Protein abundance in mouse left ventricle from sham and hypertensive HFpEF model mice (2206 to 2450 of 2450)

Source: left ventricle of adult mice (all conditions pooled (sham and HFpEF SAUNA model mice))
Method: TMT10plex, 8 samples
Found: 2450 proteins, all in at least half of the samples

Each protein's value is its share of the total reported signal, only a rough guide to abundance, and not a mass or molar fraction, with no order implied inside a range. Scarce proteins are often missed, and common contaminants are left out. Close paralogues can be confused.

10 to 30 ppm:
Symbol	Protein
Aars2	Alanine--tRNA ligase, mitochondrial
Abat	4-aminobutyrate aminotransferase, mitochondrial
Abcf3	ATP-binding cassette sub-family F member 3
Acbd3	Golgi resident protein GCP60
Adh1	Alcohol dehydrogenase 1
Afg3l1	Mitochondrial inner membrane m-AAA protease component AFG3L1
Aldh16a1	Aldehyde dehydrogenase family 16 member A1
Arvcf	Splicing regulator ARVCF
Atg3	Ubiquitin-like-conjugating enzyme ATG3
Atp6v1d	V-type proton ATPase subunit D
Bin2/Bin1/Amph	Bridging integrator 2
Chmp1a	Charged multivesicular body protein 1a
Chmp2a	Charged multivesicular body protein 2a
Ciao3	Cytosolic iron-sulfur assembly component 3
Ciapin1	Anamorsin
Clasp2	CLIP-associating protein 2
Cnn1	Calponin-1
Coasy	Bifunctional coenzyme A synthase
Cops5	COP9 signalosome complex subunit 5
Coro7	Coronin-7
Ctps1	CTP synthase 1
Cygb	Cytoglobin
Dctn3	Dynactin subunit 3
Dhx29	ATP-dependent RNA helicase DHX29
Dnajb2	DnaJ homolog subfamily B member 2
Echdc1	Ethylmalonyl-CoA decarboxylase
Eif2b4	Translation initiation factor eIF2B subunit delta
Eif3l	Eukaryotic translation initiation factor 3 subunit L
Epb41l3	Band 4.1-like protein 3
Fhl3	Four and a half LIM domains protein 3
Fhod3	FH1/FH2 domain-containing protein 3
Git1	ARF GTPase-activating protein GIT1
Hectd3	E3 ubiquitin-protein ligase HECTD3
Hmgn5	High mobility group nucleosome-binding domain-containing protein 5
Hnrnpul1	Heterogeneous nuclear ribonucleoprotein U-like protein 1
Homer2	Homer protein homolog 2
Hsd17b12	Very-long-chain 3-oxoacyl-CoA reductase
Hspa12a	Heat shock 70 kDa protein 12A
Il1rap	Interleukin-1 receptor accessory protein
Ilvbl	2-hydroxyacyl-CoA lyase 2
Impdh2	Inosine-5'-monophosphate dehydrogenase 2
Insr	Insulin receptor
Itga1	Integrin alpha-1
Khk	Ketohexokinase
Klc1	Kinesin light chain 1
Klc2	Kinesin light chain 2
Kpna2	Importin subunit alpha-1
Larp4	La-related protein 4
Lima1	LIM domain and actin-binding protein 1
Lrrfip2	Leucine-rich repeat flightless-interacting protein 2
Lsm4	U6 snRNA-associated Sm-like protein LSm4
Magohb/Magoh	Protein mago nashi homolog 2
Mrpl23	Large ribosomal subunit protein uL23m
Mrpl38	Large ribosomal subunit protein mL38
Mrps12	Small ribosomal subunit protein uS12m
Mrps16	Small ribosomal subunit protein bS16m
Mtrf1l	Peptide chain release factor 1-like, mitochondrial
Nfib/Nfic/Nfix	Nuclear factor 1 B-type
Nkiras2	NF-kappa-B inhibitor-interacting Ras-like protein 2
Nme1	Nucleoside diphosphate kinase A
Nolc1	Nucleolar and coiled-body phosphoprotein 1
Nptn	Neuroplastin
Nsun2	RNA cytosine C(5)-methyltransferase NSUN2
Nt5c1a	Cytosolic 5'-nucleotidase 1A
Odr4	Protein odr-4 homolog
Pdgfrb	Platelet-derived growth factor receptor beta
Pfkfb2	6-phosphofructo-2-kinase/fructose-2,6-bisphosphatase 2
Pitpnb	Phosphatidylinositol transfer protein beta isoform
Pkia	cAMP-dependent protein kinase inhibitor alpha
Plp1	Myelin proteolipid protein
Ppp6r2	Serine/threonine-protein phosphatase 6 regulatory subunit 2
Prepl	Prolyl endopeptidase-like
Prmt5	Protein arginine N-methyltransferase 5
Prpf8	Pre-mRNA-processing-splicing factor 8
Prxl2a	Peroxiredoxin-like 2A
Ptbp3	Polypyrimidine tract-binding protein 3
Pter	N-acetyltaurine hydrolase
Ptgfrn	Prostaglandin F2 receptor negative regulator
Pxn	Paxillin
Rab5c	Ras-related protein Rab-5C
Raf1	RAF proto-oncogene serine/threonine-protein kinase
Raly	RNA-binding protein Raly
Rbm8a	RNA-binding protein 8A
Rbp4	Retinol-binding protein 4
Rftn1	Raftlin
Rnf7	RING-box protein 2
Rpn2	Dolichyl-diphosphooligosaccharide--protein glycosyltransferase subunit 2
Rps29	Small ribosomal subunit protein uS14
Rptor	Regulatory-associated protein of mTOR
Rufy1	RUN and FYVE domain-containing protein 1
Samhd1	Deoxynucleoside triphosphate triphosphohydrolase SAMHD1
Sap18	Histone deacetylase complex subunit SAP18
Scamp1	Secretory carrier-associated membrane protein 1
Scfd2	Sec1 family domain-containing protein 2
Scly	Selenocysteine lyase
Sf1	Splicing factor 1
Shank3	SH3 and multiple ankyrin repeat domains protein 3
Smap	Small acidic protein
Snap29	Synaptosomal-associated protein 29
Spart	Spartin
Srp68	Signal recognition particle subunit SRP68
Steap3	Metalloreductase STEAP3
Stx12	Syntaxin-12
Szrd1	SUZ RNA-binding domain-containing
Tapbp	Tapasin
Tecrl	Trans-2,3-enoyl-CoA reductase-like
Tjp2	Tight junction protein 2
Tmx4	Thioredoxin-related transmembrane protein 4
Trpv3	Transient receptor potential cation channel subfamily V member 3
Tsc2	Tuberin
Tsn	Translin
Ube2v2	Ubiquitin-conjugating enzyme E2 variant 2
Ubxn6	UBX domain-containing protein 6
Ufl1	E3 UFM1-protein ligase 1
Uqcc5	Ubiquinol-cytochrome c reductase complex assembly factor 5
Vwf	von Willebrand factor
Znf512	Zinc finger protein 512

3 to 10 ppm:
Gene	Protein name
Aarsd1	Alanyl-tRNA editing protein Aarsd1
Abcc9	ATP-binding cassette sub-family C member 9
Abhd10	Palmitoyl-protein thioesterase ABHD10, mitochondrial
Actbl2	Beta-actin-like protein 2
Agfg1	Arf-GAP domain and FG repeat-containing protein 1
Akap9	A-kinase anchor protein 9
Arap3	Arf-GAP with Rho-GAP domain, ANK repeat and PH domain-containing protein 3
Arhgef15	Rho guanine nucleotide exchange factor 15
Arl8b	ADP-ribosylation factor-like protein 8B
Atp6v1h	V-type proton ATPase subunit H
Birc6	Dual E2 ubiquitin-conjugating enzyme/E3 ubiquitin-protein ligase BIRC6
Btnl9	Butyrophilin-like protein 9
Bud31	Protein BUD31 homolog
Capn7	Calpain-7
Ccdc22	Coiled-coil domain-containing protein 22
Ccdc47	PAT complex subunit CCDC47
Cdc5l	Cell division cycle 5-like protein
CEFIP	Cardiac-enriched FHL2-interacting protein
Cep170	Centrosomal protein of 170 kDa
Chmp2b	Charged multivesicular body protein 2b
Clptm1	Putative lipid scramblase CLPTM1
Colgalt1	Procollagen galactosyltransferase 1
Copz1	Coatomer subunit zeta-1
Cotl1	Coactosin-like protein
Csnk2b	Casein kinase II subunit beta
Ctsa	Lysosomal protective protein
Ctsl	Procathepsin L
Cyfip1/Cyfip2	Cytoplasmic FMR1-interacting protein 1
Dap	Death-associated protein 1
Dcps	m7GpppX diphosphatase
Ddah1	N(G),N(G)-dimethylarginine dimethylaminohydrolase 1
Ddx50	ATP-dependent RNA helicase DDX50
Dusp28	Dual specificity phosphatase 28
Eif4e3	Eukaryotic translation initiation factor 4E type 3
Eif4g2	Eukaryotic translation initiation factor 4 gamma 2
Epdr1	Mammalian ependymin-related protein 1
Exoc4	Exocyst complex component 4
Exoc8	Exocyst complex component 8
Fars2	Phenylalanine--tRNA ligase, mitochondrial
Fetub	Fetuin-B
Gde1	Glycerophosphodiester phosphodiesterase 1
Gvin1	Interferon-induced very large GTPase 1
Homer1	Homer protein homolog 1
Ifi205a/Ifi211/Ifi204	Interferon-activable protein 205-A
Itgav	Integrin alpha-V
Itsn1	Intersectin-1
Jagn1	Protein jagunal homolog 1
Larp1	La-related protein 1
Lonp2	Lon protease homolog 2, peroxisomal
Lrp1	Prolow-density lipoprotein receptor-related protein 1
Lyrm4	LYR motif-containing protein 4
Macroh2a2	Core histone macro-H2A.2
Mbnl2	Muscleblind-like protein 2
Mcrip2	MAPK regulated corepressor interacting protein 2
Metap1d	Methionine aminopeptidase 1D, mitochondrial
Mia3	Transport and Golgi organization protein 1 homolog
Mpc2	Mitochondrial pyruvate carrier 2
Mrm3	rRNA methyltransferase 3, mitochondrial
Mrpl27	Large ribosomal subunit protein bL27m
Mtor	Serine/threonine-protein kinase mTOR
Naa25	N-alpha-acetyltransferase 25, NatB auxiliary subunit
Nek9	Serine/threonine-protein kinase Nek9
Nubp2	Cytosolic Fe-S cluster assembly factor NUBP2
Nudt16	U8 snoRNA-decapping enzyme
Oga	Protein O-GlcNAcase
Pafah1b3	Platelet-activating factor acetylhydrolase IB subunit alpha1
Parl	Presenilin-associated rhomboid-like protein, mitochondrial
Plod1	Procollagen-lysine,2-oxoglutarate 5-dioxygenase 1
Pon2	Serum paraoxonase/arylesterase 2
Ppp1r10	Serine/threonine-protein phosphatase 1 regulatory subunit 10
Ppp1r14c	Protein phosphatase 1 regulatory subunit 14C
Prkg1	cGMP-dependent protein kinase 1
Prpf3	U4/U6 small nuclear ribonucleoprotein Prp3
Prrc2a	Protein PRRC2A
Q91V76	Ester hydrolase C11orf54 homolog
Rabgap1	Rab GTPase-activating protein 1
Rbmx	RNA-binding motif protein, X chromosome
Rmnd5a/Rmnd5b	E3 ubiquitin-protein ligase RMND5A
S100a9	Protein S100-A9
Scfd1	Sec1 family domain-containing protein 1
Sdhaf1	Succinate dehydrogenase assembly factor 1, mitochondrial
Sec16a	Protein transport protein Sec16A
Sh3gl1/Sh3gl2	Endophilin-A2
Sipa1	Signal-induced proliferation-associated protein 1
Slc25a51	Mitochondrial nicotinamide adenine dinucleotide transporter SLC25A51
Sltm	SAFB-like transcription modulator
Snrpf	Small nuclear ribonucleoprotein F
Sra1	Steroid receptor RNA activator 1
Stim1	Stromal interaction molecule 1
Stxbp3	Syntaxin-binding protein 3
Sun1	SUN domain-containing protein 1
Synm	Synemin
Tbc1d10b	TBC1 domain family member 10B
Tcea1	Transcription elongation factor A protein 1
Timm17b	Mitochondrial import inner membrane translocase subunit Tim17-B
Tmem38b	Trimeric intracellular cation channel type B
Tomm34	Mitochondrial import receptor subunit TOM34
Tomm5	Mitochondrial import receptor subunit TOM5 homolog
Tp53rkb	EKC/KEOPS complex subunit Tp53rkb
Triobp	TRIO and F-actin-binding protein
Txnrd3	Thioredoxin reductase 3
Ube2h	Ubiquitin-conjugating enzyme E2 H
Ubl4a	Ubiquitin-like protein 4A
Usp15	Ubiquitin carboxyl-terminal hydrolase 15
Usp2	Ubiquitin carboxyl-terminal hydrolase 2
Usp28	Ubiquitin carboxyl-terminal hydrolase 28
Usp4	Ubiquitin carboxyl-terminal hydrolase 4
Vat1	Synaptic vesicle membrane protein VAT-1 homolog
Vps26b	Vacuolar protein sorting-associated protein 26B
Vps45	Vacuolar protein sorting-associated protein 45
Wasl	Actin nucleation-promoting factor WASL
Xpo1	Exportin-1
Yap1	Transcriptional coactivator YAP1
Ybx3	Y-box-binding protein 3
Yif1b	Protein YIF1B
Ythdf3/Ythdf1	YTH domain-containing family protein 3

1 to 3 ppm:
Gene name	Name
Ankzf1	tRNA endonuclease ANKZF1
Arhgef1	Rho guanine nucleotide exchange factor 1
Cwc15	Spliceosome-associated protein CWC15 homolog
Psmd10	26S proteasome non-ATPase regulatory subunit 10
Ptdss1	Phosphatidylserine synthase 1
Ralgapa2	Ral GTPase-activating protein subunit alpha-2
Rars2	Probable arginine--tRNA ligase, mitochondrial
Snw1	SNW domain-containing protein 1
Tbcel	Tubulin-specific chaperone cofactor E-like protein

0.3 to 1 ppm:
Gene	Name
Arhgef2	Rho guanine nucleotide exchange factor 2
Kctd10	BTB/POZ domain-containing adapter for CUL3-mediated RhoA degradation protein 3
Tmem256	Transmembrane protein 256